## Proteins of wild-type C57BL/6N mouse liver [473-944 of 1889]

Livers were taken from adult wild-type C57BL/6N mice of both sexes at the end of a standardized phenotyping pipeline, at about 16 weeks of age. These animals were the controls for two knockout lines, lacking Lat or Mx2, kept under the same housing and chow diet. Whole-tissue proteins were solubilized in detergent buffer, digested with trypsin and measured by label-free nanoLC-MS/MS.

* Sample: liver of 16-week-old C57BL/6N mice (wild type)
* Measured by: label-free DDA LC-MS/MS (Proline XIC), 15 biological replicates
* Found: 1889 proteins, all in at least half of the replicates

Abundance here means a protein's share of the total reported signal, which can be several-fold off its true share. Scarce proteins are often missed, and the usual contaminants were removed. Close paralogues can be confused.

gene	name	amount (ppm)	detected in
Sephs2	Selenide, water dikinase 2	330	15/15
Ttc38	Tetratricopeptide repeat protein 38	330	15/15
Cct6a	T-complex protein 1 subunit zeta	320	15/15
Rps5	Small ribosomal subunit protein uS7	320	15/15
Fga	Fibrinogen alpha chain	320	15/15
Mmut	Methylmalonyl-CoA mutase, mitochondrial	320	15/15
Gcat	2-amino-3-ketobutyrate coenzyme A ligase, mitochondrial	320	15/15
Serpinc1	Antithrombin-III	320	15/15
Nme1	Nucleoside diphosphate kinase A	320	15/15
Pls3	Plastin-3	320	15/15
Cyp3a13	Cytochrome P450 3A13	320	15/15
Ech1	Delta(3,5)-Delta(2,4)-dienoyl-CoA isomerase, mitochondrial	310	15/15
Reep6	Receptor expression-enhancing protein 6	310	15/15
Psma4	Proteasome subunit alpha type-4	310	15/15
Cct4	T-complex protein 1 subunit delta	310	15/15
Vdac3	Non-selective voltage-gated ion channel VDAC3	310	15/15
Nqo2	Ribosyldihydronicotinamide dehydrogenase [quinone]	310	15/15
Galm	Galactose mutarotase	310	15/15
Ndufa10	NADH dehydrogenase [ubiquinone] 1 alpha subcomplex subunit 10, mitochondrial	310	15/15
Coasy	Bifunctional coenzyme A synthase	310	15/15
Tars1	Threonine--tRNA ligase 1, cytoplasmic	310	15/15
Amacr	Alpha-methylacyl-CoA racemase	310	15/15
Cox6b1	Cytochrome c oxidase subunit 6B1	310	15/15
Hnrnpu	Heterogeneous nuclear ribonucleoprotein U	310	15/15
Nit1	Deaminated glutathione amidase	300	15/15
Gsta4	Glutathione S-transferase A4	300	15/15
Rpl19	Large ribosomal subunit protein eL19	300	15/15
Stip1	Stress-induced-phosphoprotein 1	300	15/15
Ctsb	Cathepsin B	300	15/15
Cyp2j5	Cytochrome P450 2J5	300	15/15
Iigp1	Interferon-inducible GTPase 1	300	15/15
Aldoa	Fructose-bisphosphate aldolase A	300	15/15
Selenbp1	Methanethiol oxidase	300	15/15
Slc25a22	Mitochondrial glutamate carrier 1	300	15/15
Atp5f1d	ATP synthase F(1) complex subunit delta, mitochondrial	300	15/15
Ces2e	Pyrethroid hydrolase Ces2e	300	15/15
Pdia5	Protein disulfide-isomerase A5	300	15/15
Rps6	Small ribosomal subunit protein eS6	290	15/15
Dstn	Destrin	290	15/15
Rpl35	Large ribosomal subunit protein uL29	290	15/15
Sdhc	Succinate dehydrogenase cytochrome b560 subunit, mitochondrial	290	15/15
Ttr	Transthyretin	290	15/15
Mccc1	Methylcrotonoyl-CoA carboxylase subunit alpha, mitochondrial	290	15/15
Crot	Peroxisomal carnitine O-octanoyltransferase	290	15/15
Psma7	Proteasome subunit alpha type-7	290	15/15
Psma3	Proteasome subunit alpha type-3	290	15/15
Cox5b	Cytochrome c oxidase subunit 5B, mitochondrial	290	15/15
Lcp1	Plastin-2	280	15/15
Macroh2a1	Core histone macro-H2A.1	280	15/15
Pter	N-acetyltaurine hydrolase	280	15/15
Ndufs3	NADH dehydrogenase [ubiquinone] iron-sulfur protein 3, mitochondrial	280	15/15
Cmpk1	UMP-CMP kinase	280	15/15
Ugt1a6	UDP-glucuronosyltransferase 1A6	280	15/15
Rdx	Radixin	280	15/15
Ddah1	N(G),N(G)-dimethylarginine dimethylaminohydrolase 1	280	15/15
Psma5	Proteasome subunit alpha type-5	280	15/15
Ap2a2	AP-2 complex subunit alpha-2	270	15/15
Lmna	Prelamin-A/C	270	15/15
Tuba4a	Tubulin alpha-4A chain	270	15/15
Ogdh	2-oxoglutarate dehydrogenase complex component E1	270	15/15
Gckr	Glucokinase regulatory protein	270	15/15
Ncl	Nucleolin	270	15/15
Dpyd	Dihydropyrimidine dehydrogenase [NADP(+)]	270	15/15
Immt	MICOS complex subunit Mic60	270	15/15
Ptgr3	Prostaglandin reductase-3	260	15/15
Fkbp4	Peptidyl-prolyl cis-trans isomerase FKBP4	260	15/15
Rab14	Ras-related protein Rab-14	260	15/15
Slc25a10	Mitochondrial dicarboxylate carrier	260	15/15
Txnrd1	Thioredoxin reductase 1, cytoplasmic	260	15/15
Nat8f2	N-acetyltransferase family 8 member 2	260	15/15
Erp44	Endoplasmic reticulum resident protein 44	260	15/15
Eif2s1	Eukaryotic translation initiation factor 2 subunit 1	250	15/15
Hint2	Adenosine 5'-monophosphoramidase HINT2	250	15/15
Cpox	Oxygen-dependent coproporphyrinogen-III oxidase, mitochondrial	250	15/15
Sqor	Sulfide:quinone oxidoreductase, mitochondrial	250	15/15
Fggy	FGGY carbohydrate kinase domain-containing protein	250	15/15
Rps17	Small ribosomal subunit protein eS17	250	15/15
Hpx	Hemopexin	240	15/15
Rps23	Small ribosomal subunit protein uS12	240	15/15
Ldhd	Probable D-lactate dehydrogenase, mitochondrial	240	15/15
H1-4	Histone H1.4	240	15/15
Pcbp1	Poly(rC)-binding protein 1	240	15/15
Vps35	Vacuolar protein sorting-associated protein 35	240	15/15
Sult1d1	Sulfotransferase 1 family member D1	240	15/15
Ran	GTP-binding nuclear protein Ran	240	15/15
Rps10	Small ribosomal subunit protein eS10	240	15/15
Ttpa	Alpha-tocopherol transfer protein	240	15/15
Eef1b	Elongation factor 1-beta	240	15/15
Atp5mg	ATP synthase F(0) complex subunit g, mitochondrial	240	15/15
Xylb	Xylulose kinase	240	15/15
Uqcrq	Cytochrome b-c1 complex subunit 8	230	15/15
Gclm	Glutamate--cysteine ligase regulatory subunit	230	15/15
Gstt2	Glutathione S-transferase theta-2	230	15/15
Pxmp2	Peroxisomal membrane protein 2	230	15/15
Acsm5	Acyl-coenzyme A synthetase ACSM5, mitochondrial	230	15/15
Psmb1	Proteasome subunit beta type-1	230	15/15
Ube2n	Ubiquitin-conjugating enzyme E2 N	230	15/15
Prdx4	Peroxiredoxin-4	230	15/15
Coq8a	Atypical kinase COQ8A, mitochondrial	230	15/15
Phyh	Phytanoyl-CoA dioxygenase, peroxisomal	230	15/15
Aacs	Acetoacetyl-CoA synthetase	230	15/15
Eci2	Enoyl-CoA delta isomerase 2	230	15/15
Entpd5	Ectonucleoside triphosphate diphosphohydrolase 5	230	15/15
Atic	Bifunctional purine biosynthesis protein ATIC	220	15/15
Vim	Vimentin	220	15/15
Nipsnap3b	Protein NipSnap homolog 3B	220	15/15
Eprs1	Bifunctional glutamate/proline--tRNA ligase	220	15/15
Psmd13	26S proteasome non-ATPase regulatory subunit 13	220	15/15
Rps26	Small ribosomal subunit protein eS26	220	15/15
H6pd	GDH/6PGL endoplasmic bifunctional protein	220	15/15
Acaa1a	3-ketoacyl-CoA thiolase A, peroxisomal	220	15/15
Ganab	Neutral alpha-glucosidase AB	220	15/15
Gc	Vitamin D-binding protein	220	15/15
Mettl26	Methyltransferase-like 26	220	15/15
Gpd2	Glycerol-3-phosphate dehydrogenase, mitochondrial	220	15/15
Galk1	Galactokinase	220	15/15
Atp5mf	ATP synthase F(0) complex subunit f, mitochondrial	220	15/15
Bckdha	2-oxoisovalerate dehydrogenase subunit alpha, mitochondrial	220	15/15
Arpc2	Actin-related protein 2/3 complex subunit 2	220	15/15
Aars1	Alanine--tRNA ligase, cytoplasmic	210	15/15
Tpmt	Thiopurine S-methyltransferase	210	15/15
Echdc1	Ethylmalonyl-CoA decarboxylase	210	15/15
Psmd6	26S proteasome non-ATPase regulatory subunit 6	210	15/15
Acadsb	Short/branched chain specific acyl-CoA dehydrogenase, mitochondrial	210	15/15
Mup20	Major urinary protein 20	210	15/15
Psmc4	26S proteasome regulatory subunit 6B	210	15/15
Psmc5	26S proteasome regulatory subunit 8	210	15/15
Gne	Bifunctional UDP-N-acetylglucosamine 2-epimerase/N-acetylmannosamine kinase	210	15/15
Dnpep	Aspartyl aminopeptidase	210	15/15
Psmb5	Proteasome subunit beta type-5	210	15/15
Hdhd3	Haloacid dehalogenase-like hydrolase domain-containing protein 3	210	15/15
Ethe1	Persulfide dioxygenase ETHE1, mitochondrial	210	15/15
Tecr	Very-long-chain enoyl-CoA reductase	210	15/15
Anxa4	Annexin A4	210	15/15
Acy3	N-acyl-aromatic-L-amino acid amidohydrolase (carboxylate-forming)	210	15/15
Psmd2	26S proteasome non-ATPase regulatory subunit 2	210	15/15
Txndc5	Thioredoxin domain-containing protein 5	210	15/15
Isoc2a	Isochorismatase domain-containing protein 2A	210	15/15
Actr3	Actin-related protein 3	200	15/15
Arpc4	Actin-related protein 2/3 complex subunit 4	200	15/15
Echdc2	Enoyl-CoA hydratase domain-containing protein 2, mitochondrial	200	15/15
Ap2m1	AP-2 complex subunit mu	200	15/15
Psmc6	26S proteasome regulatory subunit 10B	200	15/15
Sfxn1	Sideroflexin-1	200	15/15
Rab11b	Ras-related protein Rab-11B	200	15/15
Uqcr10	Cytochrome b-c1 complex subunit 9	200	15/15
Fgb	Fibrinogen beta chain	200	15/15
Hsd17b6	17-beta-hydroxysteroid dehydrogenase type 6	200	15/15
Lta4h	Leukotriene A-4 hydrolase	200	15/15
Uqcrb	Cytochrome b-c1 complex subunit 7	200	15/15
Cyp4a12a	Cytochrome P450 4A12A	200	13/15
Psmd7	26S proteasome non-ATPase regulatory subunit 7	200	15/15
Bbox1	Gamma-butyrobetaine dioxygenase	200	15/15
Dnaja1	DnaJ homolog subfamily A member 1	200	15/15
Grpel1	GrpE protein homolog 1, mitochondrial	200	15/15
Psmb2	Proteasome subunit beta type-2	200	15/15
Serpina1d	Alpha-1-antitrypsin 1-4	200	15/15
Atp1a1	Sodium/potassium-transporting ATPase subunit alpha-1	200	15/15
Ebp	3-beta-hydroxysteroid-Delta(8),Delta(7)-isomerase	200	15/15
Aadat	Kynurenine/alpha-aminoadipate aminotransferase, mitochondrial	200	15/15
Cndp2	Cytosolic non-specific dipeptidase	200	15/15
Selenbp2	Selenium-binding protein 2	190	15/15
Acad8	Isobutyryl-CoA dehydrogenase, mitochondrial	190	15/15
Ndufa6	NADH dehydrogenase [ubiquinone] 1 alpha subcomplex subunit 6	190	15/15
Myl6	Myosin light polypeptide 6	190	15/15
Kyat1	Kynurenine--oxoglutarate transaminase 1	190	15/15
Nars1	Asparagine--tRNA ligase, cytoplasmic	190	15/15
Psmb6	Proteasome subunit beta type-6	190	15/15
Rps24	Small ribosomal subunit protein eS24	190	15/15
Copa	Coatomer subunit alpha	190	15/15
Ssr4	Translocon-associated protein subunit delta	190	15/15
Ywhag	14-3-3 protein gamma	190	15/15
Lonp1	Lon protease homolog, mitochondrial	190	15/15
Psmc2	26S proteasome regulatory subunit 7	190	15/15
Tmed10	Transmembrane emp24 domain-containing protein 10	190	15/15
Bpnt1	3'(2'),5'-bisphosphate nucleotidase 1	190	15/15
Sec31a	Protein transport protein Sec31A	190	15/15
Hsd3b3	3 beta-hydroxysteroid dehydrogenase/Delta 5-->4-isomerase type 3	190	15/15
Rpl34	Large ribosomal subunit protein eL34	190	15/15
Rab7a	Ras-related protein Rab-7a	190	15/15
Acot13	Acyl-coenzyme A thioesterase 13	180	15/15
Naprt	Nicotinate phosphoribosyltransferase	180	15/15
Mpc1	Mitochondrial pyruvate carrier 1	180	15/15
Cyp3a11	Cytochrome P450 3A11	180	15/15
Ywhab	14-3-3 protein beta/alpha	180	15/15
Cox6a1	Cytochrome c oxidase subunit 6A1, mitochondrial	180	15/15
Hao1	2-Hydroxyacid oxidase 1	180	15/15
Nampt	Nicotinamide phosphoribosyltransferase	180	15/15
Rpl35a	Large ribosomal subunit protein eL33	180	15/15
Pdzk1	Na(+)/H(+) exchange regulatory cofactor NHE-RF3	180	15/15
Hsd17b11	Estradiol 17-beta-dehydrogenase 11	180	15/15
Cyp4a14	Cytochrome P450 4A14	180	15/15
Ndufa12	NADH dehydrogenase [ubiquinone] 1 alpha subcomplex subunit 12	180	15/15
Pgls	6-phosphogluconolactonase	180	15/15
Ppp2r1a	Serine/threonine-protein phosphatase 2A 65 kDa regulatory subunit A alpha isoform	180	15/15
Npm1	Nucleophosmin	180	15/15
Ugt1a9	UDP-glucuronosyltransferase 1A9	180	15/15
Ddc	Aromatic-L-amino-acid decarboxylase	180	15/15
Idi1	Isopentenyl-diphosphate Delta-isomerase 1	180	15/15
Gpt2	Alanine aminotransferase 2	180	15/15
Rhoa	Transforming protein RhoA	180	15/15
Rap1b	Ras-related protein Rap-1b	180	15/15
Serpina1b	Alpha-1-antitrypsin 1-2	170	15/15
Ndufa8	NADH dehydrogenase [ubiquinone] 1 alpha subcomplex subunit 8	170	15/15
H3-5	Histone H3.3C	170	15/15
Psme2	Proteasome activator complex subunit 2	170	15/15
Rpl38	Large ribosomal subunit protein eL38	170	15/15
Psmb3	Proteasome subunit beta type-3	170	15/15
Cyp4f14	Leukotriene-B4 omega-hydroxylase 3	170	15/15
Psmc1	26S proteasome regulatory subunit 4	170	15/15
Pon3	Serum paraoxonase/lactonase 3	170	15/15
Rars1	Arginine--tRNA ligase, cytoplasmic	170	15/15
Ssr1	Translocon-associated protein subunit alpha	170	15/15
Oplah	5-oxoprolinase	170	15/15
Wdr1	WD repeat-containing protein 1	170	15/15
St13	Hsc70-interacting protein	170	15/15
Echdc3	Enoyl-CoA hydratase domain-containing protein 3, mitochondrial	170	15/15
Rps21	Small ribosomal subunit protein eS21	170	15/15
Arf1	ADP-ribosylation factor 1	170	15/15
Eif4a2	Eukaryotic initiation factor 4A-II	170	15/15
Iah1	Isoamyl acetate-hydrolyzing esterase 1 homolog	160	15/15
Glod4	Glyoxalase domain-containing protein 4	160	15/15
Psma2	Proteasome subunit alpha type-2	160	15/15
Mtco1	Cytochrome c oxidase subunit 1	160	15/15
Gsr	Glutathione reductase, mitochondrial	160	15/15
Glyctk	Glycerate kinase	160	15/15
Faah	Fatty-acid amide hydrolase 1	160	15/15
Cox7a2	Cytochrome c oxidase subunit 7A2, mitochondrial	160	15/15
Psmd3	26S proteasome non-ATPase regulatory subunit 3	160	15/15
Copb1	Coatomer subunit beta	160	15/15
Cep295	Centrosomal protein of 295 kDa	160	15/15
Rab18	Ras-related protein Rab-18	160	15/15
Hsd17b8	(3R)-3-hydroxyacyl-CoA dehydrogenase	160	15/15
Cyp2c50	Cytochrome P450 2C50	150	15/15
Cap1	Adenylyl cyclase-associated protein 1	150	15/15
Ptges3	Prostaglandin E synthase 3	150	15/15
Hprt1	Hypoxanthine-guanine phosphoribosyltransferase	150	15/15
Rac1	Ras-related C3 botulinum toxin substrate 1	150	15/15
Ces1c	Carboxylesterase 1C	150	15/15
Tuba1a	Tubulin alpha-1A chain	150	15/15
Lypla1	Acyl-protein thioesterase 1	150	15/15
Hnrnpl	Heterogeneous nuclear ribonucleoprotein L	150	15/15
Copg1	Coatomer subunit gamma-1	150	15/15
Ndufb5	NADH dehydrogenase [ubiquinone] 1 beta subcomplex subunit 5, mitochondrial	150	15/15
Vcl	Vinculin	150	15/15
Fech	Ferrochelatase, mitochondrial	150	15/15
Pmm2	Phosphomannomutase 2	150	15/15
Ppid	Peptidyl-prolyl cis-trans isomerase D	150	15/15
Naca	Nascent polypeptide-associated complex subunit alpha, muscle-specific form	150	15/15
Dad1	Dolichyl-diphosphooligosaccharide--protein glycosyltransferase subunit DAD1	150	15/15
Syncrip	Heterogeneous nuclear ribonucleoprotein Q	150	15/15
Lipa	Lysosomal acid lipase/cholesteryl ester hydrolase	150	15/15
Sacm1l	Phosphatidylinositol-3-phosphatase SAC1	140	15/15
Sult2a1	Sulfotransferase 2A1	140	15/15
Slco1a1	Solute carrier organic anion transporter family member 1A1	140	15/15
Acad9	Complex I assembly factor ACAD9, mitochondrial	140	15/15
Gck	Hexokinase-4	140	15/15
Cdc42	Cell division control protein 42 homolog	140	15/15
Cyp2c37	Cytochrome P450 2C37	140	15/15
Capzb	F-actin-capping protein subunit beta	140	15/15
Rpl32	Large ribosomal subunit protein eL32	140	15/15
Arcn1	Coatomer subunit delta	140	15/15
As3mt	Arsenite methyltransferase	140	15/15
Lman2	Vesicular integral-membrane protein VIP36	140	15/15
Mup3	Major urinary protein 3	140	15/15
Coro1b	Coronin-1B	140	15/15
Bsg	Basigin	140	15/15
A1cf	APOBEC1 complementation factor	140	15/15
Lactb	Serine beta-lactamase-like protein LACTB, mitochondrial	140	15/15
Thnsl2	Threonine synthase-like 2	140	15/15
Aox3	Aldehyde oxidase 3	140	15/15
Rplp2	Large ribosomal subunit protein P2	140	15/15
Mlycd	Malonyl-CoA decarboxylase, mitochondrial	140	15/15
Pnpo	Pyridoxine-5'-phosphate oxidase	140	15/15
Mup1	Major urinary protein 1	140	12/15
Capza2	F-actin-capping protein subunit alpha-2	140	15/15
Gstm3	Glutathione S-transferase Mu 3	140	15/15
Eif3e	Eukaryotic translation initiation factor 3 subunit E	130	15/15
Fdx1	Adrenodoxin, mitochondrial	130	15/15
Stt3a	Dolichyl-diphosphooligosaccharide--protein glycosyltransferase subunit STT3A	130	15/15
Psmc3	26S proteasome regulatory subunit 6A	130	15/15
Gamt	Guanidinoacetate N-methyltransferase	130	15/15
Pdxk	Pyridoxal kinase	130	15/15
Psmb4	Proteasome subunit beta type-4	130	15/15
Scd1	Acyl-CoA desaturase 1	130	15/15
Atl3	Atlastin-3	130	15/15
Prodh2	Hydroxyproline dehydrogenase	130	15/15
Tpt1	Translationally-controlled tumor protein	130	15/15
Rdh11	Retinol dehydrogenase 11	130	15/15
Ddx5	Probable ATP-dependent RNA helicase DDX5	130	15/15
Cbr4	3-oxoacyl-[acyl-carrier-protein] reductase	130	15/15
Ndufs5	NADH dehydrogenase [ubiquinone] iron-sulfur protein 5	130	15/15
Arhgdia	Rho GDP-dissociation inhibitor 1	130	15/15
Farsb	Phenylalanine--tRNA ligase beta subunit	130	15/15
Sec23a	Protein transport protein Sec23A	130	15/15
Ndufa13	NADH dehydrogenase [ubiquinone] 1 alpha subcomplex subunit 13	130	15/15
Mtatp8	ATP synthase F(0) complex subunit 8	130	15/15
Psmd12	26S proteasome non-ATPase regulatory subunit 12	130	15/15
Eif3i	Eukaryotic translation initiation factor 3 subunit I	130	15/15
Ndufc2	NADH dehydrogenase [ubiquinone] 1 subunit C2	130	15/15
Cyp8b1	7-alpha-hydroxycholest-4-en-3-one 12-alpha-hydroxylase	130	15/15
Nat8f1	N-acetyltransferase 8F1	130	15/15
Ap1b1	AP-1 complex subunit beta-1	130	15/15
Cyp7b1	Cytochrome P450 7B1	130	15/15
Txnl1	Thioredoxin-like protein 1	130	15/15
Ndufs4	NADH dehydrogenase [ubiquinone] iron-sulfur protein 4, mitochondrial	130	15/15
Idh3a	Isocitrate dehydrogenase [NAD] subunit alpha, mitochondrial	130	15/15
Gldc	Glycine dehydrogenase (decarboxylating), mitochondrial	120	15/15
Bckdhb	2-oxoisovalerate dehydrogenase subunit beta, mitochondrial	120	15/15
Hsd3b5	NADPH-dependent 3-keto-steroid reductase Hsd3b5	120	13/15
Hnrnpm	Heterogeneous nuclear ribonucleoprotein M	120	15/15
Sepsecs	O-phosphoseryl-tRNA(Sec) selenium transferase	120	15/15
Nherf1	Na(+)/H(+) exchange regulatory cofactor NHE-RF1	120	15/15
Upb1	Beta-ureidopropionase	120	15/15
Ces2c	Acylcarnitine hydrolase	120	15/15
Lrpprc	Leucine-rich PPR motif-containing protein, mitochondrial	120	15/15
Retsat	All-trans-retinol 13,14-reductase	120	15/15
Atad3a	ATPase family AAA domain-containing protein 3A	120	15/15
Kars1	Lysine--tRNA ligase	120	15/15
Rtcb	RNA-splicing ligase RtcB homolog	120	15/15
Ndufa5	NADH dehydrogenase [ubiquinone] 1 alpha subcomplex subunit 5	120	15/15
Ndufs7	NADH dehydrogenase [ubiquinone] iron-sulfur protein 7, mitochondrial	120	15/15
Egfr	Epidermal growth factor receptor	120	15/15
Hnrnpd	Heterogeneous nuclear ribonucleoprotein D0	120	15/15
Pm20d1	N-fatty-acyl-amino acid synthase/hydrolase PM20D1	120	15/15
Actr2	Actin-related protein 2	120	15/15
Acy1	Aminoacylase-1	120	15/15
Anxa2	Annexin A2	120	15/15
Myh9	Myosin-9	120	15/15
Tubb2a	Tubulin beta-2A chain	120	15/15
Ptbp1	Polypyrimidine tract-binding protein 1	120	15/15
Ndufs6	NADH dehydrogenase [ubiquinone] iron-sulfur protein 6, mitochondrial	120	15/15
Farsa	Phenylalanine--tRNA ligase alpha subunit	120	15/15
Sars1	Serine--tRNA ligase, cytoplasmic	110	15/15
Rplp1	Large ribosomal subunit protein P1	110	15/15
Dhcr7	7-dehydrocholesterol reductase	110	15/15
Hsdl2	Hydroxysteroid dehydrogenase-like protein 2	110	15/15
Hmgcs1	Hydroxymethylglutaryl-CoA synthase, cytoplasmic	110	15/15
Dpp3	Dipeptidyl peptidase 3	110	15/15
Atox1	Copper transport protein ATOX1	110	15/15
Hykk	Hydroxylysine kinase	110	15/15
Hnrnpc	Heterogeneous nuclear ribonucleoproteins C1/C2	110	15/15
Ywhaq	14-3-3 protein theta	110	15/15
Cand1	Cullin-associated NEDD8-dissociated protein 1	110	15/15
Paics	Bifunctional phosphoribosylaminoimidazole carboxylase/phosphoribosylaminoimidazole succinocarboxamide synthetase	110	15/15
Shpk	Sedoheptulokinase	110	15/15
Hmgb1	High mobility group protein B1	110	15/15
Rps28	Small ribosomal subunit protein eS28	110	15/15
Ppp1r7	Protein phosphatase 1 regulatory subunit 7	110	15/15
Serpina1e	Alpha-1-antitrypsin 1-5	110	15/15
Pkm	Pyruvate kinase PKM	110	15/15
Atp11c	Phospholipid-transporting ATPase 11C	110	15/15
Ttc39c	Tetratricopeptide repeat protein 39C	110	15/15
Pdcd6ip	Programmed cell death 6-interacting protein	110	15/15
Akr1b1	Aldo-keto reductase family 1 member B1	110	15/15
Sult3a1	Amine sulfotransferase	110	10/15
Vwa8	von Willebrand factor A domain-containing protein 8	110	15/15
Isoc1	Isochorismatase domain-containing protein 1	110	15/15
Pura	Transcriptional activator protein Pur-alpha	110	15/15
Spcs2	Signal peptidase complex subunit 2	110	15/15
Rmdn3	Regulator of microtubule dynamics protein 3	110	15/15
Mgll	Monoglyceride lipase	110	15/15
Vac14	Protein VAC14 homolog	110	15/15
Ndufb4	NADH dehydrogenase [ubiquinone] 1 beta subcomplex subunit 4	100	15/15
Eif3l	Eukaryotic translation initiation factor 3 subunit L	100	15/15
Etf1	Eukaryotic peptide chain release factor subunit 1	100	15/15
Psmd1	26S proteasome non-ATPase regulatory subunit 1	100	15/15
Gstm6	Glutathione S-transferase Mu 6	100	15/15
Thrsp	Thyroid hormone-inducible hepatic protein	100	15/15
Aqp1	Aquaporin-1	100	15/15
Sec24a	Protein transport protein Sec24A	100	15/15
Ahsg	Alpha-2-HS-glycoprotein	100	15/15
H2az1	Histone H2A.Z	100	15/15
Ap2b1	AP-2 complex subunit beta	100	15/15
Chchd3	MICOS complex subunit Mic19	100	15/15
Ppa2	Inorganic pyrophosphatase 2, mitochondrial	100	15/15
Rpl36a	Large ribosomal subunit protein eL42	100	15/15
Prep	Prolyl endopeptidase	100	15/15
Mecr	Enoyl-[acyl-carrier-protein] reductase, mitochondrial	99	15/15
Cstb	Cystatin-B	99	15/15
Rab1a	Ras-related protein Rab-1A	99	15/15
Auh	Methylglutaconyl-CoA hydratase, mitochondrial	99	15/15
Hnrnpab	Heterogeneous nuclear ribonucleoprotein A/B	99	15/15
Sdhd	Succinate dehydrogenase [ubiquinone] cytochrome b small subunit, mitochondrial	98	15/15
Rab2a	Ras-related protein Rab-2A	98	15/15
Cfl2	Cofilin-2	97	15/15
Arpc1b	Actin-related protein 2/3 complex subunit 1B	96	15/15
Tubb4b	Tubulin beta-4B chain	96	15/15
Atp2a2	Sarcoplasmic/endoplasmic reticulum calcium ATPase 2	95	15/15
Tpp1	Tripeptidyl-peptidase 1	94	15/15
Scrn2	Secernin-2	94	15/15
Eif4g1	Eukaryotic translation initiation factor 4 gamma 1	94	15/15
Ces1e	Carboxylesterase 1E	94	15/15
Scly	Selenocysteine lyase	93	15/15
Hars1	Histidine--tRNA ligase, cytoplasmic	93	15/15
Naxe	NAD(P)H-hydrate epimerase	93	15/15
Abce1	ATP-binding cassette sub-family E member 1	93	15/15
Nsdhl	Sterol-4-alpha-carboxylate 3-dehydrogenase, decarboxylating	93	15/15
Mvp	Major vault protein	93	15/15
Copb2	Coatomer subunit beta'	93	15/15
Bcap31	B-cell receptor-associated protein 31	92	15/15
Gdi1	Rab GDP dissociation inhibitor alpha	92	15/15
Kng1	Kininogen-1	92	15/15
Samm50	Sorting and assembly machinery component 50 homolog	92	15/15
Ndufv2	NADH dehydrogenase [ubiquinone] flavoprotein 2, mitochondrial	91	15/15
Hspa4	Heat shock 70 kDa protein 4	90	15/15
Ahsa1	Activator of 90 kDa heat shock protein ATPase homolog 1	90	15/15
Cnpy2	Protein canopy homolog 2	90	15/15
Atp1b1	Sodium/potassium-transporting ATPase subunit beta-1	90	15/15
Psmd5	26S proteasome non-ATPase regulatory subunit 5	90	15/15
Srsf1	Serine/arginine-rich splicing factor 1	89	15/15
Hpgd	15-hydroxyprostaglandin dehydrogenase [NAD(+)]	88	15/15
Eif3f	Eukaryotic translation initiation factor 3 subunit F	88	15/15
Glrx3	Glutaredoxin-3	88	15/15
Gss	Glutathione synthetase	88	15/15
Kpnb1	Importin subunit beta-1	88	15/15
Dynll2	Dynein light chain 2, cytoplasmic	87	15/15
Letm1	Mitochondrial proton/calcium exchanger protein	87	15/15
Ptgr2	Prostaglandin reductase 2	86	15/15
Dhcr24	Delta(24)-sterol reductase	86	15/15
Rab10	Ras-related protein Rab-10	86	15/15
Arpc3	Actin-related protein 2/3 complex subunit 3	86	15/15
Prkcsh	Glucosidase 2 subunit beta	86	15/15
Tmem14c	Transmembrane protein 14C	86	15/15
Amt	Aminomethyltransferase, mitochondrial	85	15/15
Asgr2	Asialoglycoprotein receptor 2	85	15/15
Slc38a3	Sodium-coupled neutral amino acid transporter 3	85	15/15
Ddx1	ATP-dependent RNA helicase DDX1	85	15/15
Psap	Prosaposin	85	15/15
Vps29	Vacuolar protein sorting-associated protein 29	84	15/15
Dhfr	Dihydrofolate reductase	83	15/15
Rps15	Small ribosomal subunit protein uS19	83	15/15
Gnpnat1	Glucosamine 6-phosphate N-acetyltransferase	82	15/15
Acsm3	Acyl-coenzyme A synthetase ACSM3, mitochondrial	82	15/15
Naxd	ATP-dependent (S)-NAD(P)H-hydrate dehydratase	82	15/15
Csde1	Cold shock domain-containing protein E1	82	15/15
Yars1	Tyrosine--tRNA ligase, cytoplasmic	82	15/15
Tmed9	Transmembrane emp24 domain-containing protein 9	81	15/15
Ido2	Indoleamine 2,3-dioxygenase 2	81	15/15
Pxn	Paxillin	81	15/15
Rpl29	Large ribosomal subunit protein eL29	81	15/15
Ctsz	Cathepsin Z	80	15/15
Cyp2b9	Cytochrome P450 2B9	80	9/15
Ak4	Adenylate kinase 4, mitochondrial	80	15/15
Ca1	Carbonic anhydrase 1	79	15/15
C1qbp	Complement component 1 Q subcomponent-binding protein, mitochondrial	79	15/15
Slco1b2	Solute carrier organic anion transporter family member 1B2	79	15/15
Cyp51a1	Lanosterol 14-alpha demethylase	79	15/15
Tdo2	Tryptophan 2,3-dioxygenase	79	15/15
Lamp2	Lysosome-associated membrane glycoprotein 2	79	15/15
Plpbp	Pyridoxal phosphate homeostasis protein	78	15/15
Ctsa	Lysosomal protective protein	78	15/15
Mogs	Mannosyl-oligosaccharide glucosidase	78	15/15
Ca5a	Carbonic anhydrase 5A, mitochondrial	78	15/15
Vps26a	Vacuolar protein sorting-associated protein 26A	77	15/15
Gchfr	GTP cyclohydrolase 1 feedback regulatory protein	77	15/15
Myl12b	Myosin regulatory light chain 12B	77	15/15
Fads2	Acyl-CoA 6-desaturase	77	15/15
Mtx1	Metaxin-1	77	15/15
Ehd3	EH domain-containing protein 3	77	15/15
Clybl	Citramalyl-CoA lyase, mitochondrial	76	15/15
Erp29	Endoplasmic reticulum resident protein 29	76	15/15
Mlec	Malectin	75	15/15
Twf1	Twinfilin-1	75	15/15
Ddi2	Protein DDI1 homolog 2	74	15/15
Nmt1	Glycylpeptide N-tetradecanoyltransferase 1	74	15/15
Aldh16a1	Aldehyde dehydrogenase family 16 member A1	74	15/15
Ddx39b	Spliceosome RNA helicase Ddx39b	74	15/15
Ndufb10	NADH dehydrogenase [ubiquinone] 1 beta subcomplex subunit 10	74	15/15
Eif3c	Eukaryotic translation initiation factor 3 subunit C	74	15/15
Dpp4	Dipeptidyl peptidase 4	73	15/15
Dhtkd1	2-oxoadipate dehydrogenase complex component E1	73	15/15